RPL31C (Large ribosomal subunit protein eL31x), Arabidopsis thaliana

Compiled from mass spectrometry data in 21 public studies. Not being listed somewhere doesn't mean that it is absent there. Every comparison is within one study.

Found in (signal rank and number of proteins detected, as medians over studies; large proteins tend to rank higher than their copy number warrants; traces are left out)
  embryo: #180 of 1900 (1 study)
  dry seed: #480 of 2800 (1 study)
  seedling: #1000 of 5400 (7 studies, 460 to 3800)
  mature pollen: #940 of 3700 (1 study)
  shoot: #1400 of 5200 (2 studies, 610 to 2200)
  cell suspension culture: #1700 of 4800 (1 study)
  root: #1900 of 6100 (2 studies, 380 to 3400)
  leaf: #1800 of 3200 (4 studies, 900 to 2200)
  whole plant: #3000 of 7600 (2 studies, 1300 to 4700)

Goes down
  cold (5 °C, 7 days) in the dark vs 20 °C at standard light, both with dexamethasone [leaves of hydroponically grown Arabidopsis thaliana plants carrying dexamethasone-inducible HvCKX2 (DEX:CKX)]: 3.7×

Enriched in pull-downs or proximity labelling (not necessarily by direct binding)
  RPL18 pull-down vs Col-0 control [immunoprecipitates from total extracts of Arabidopsis thaliana seedlings]: quantified only in RPL18 IP (n=2)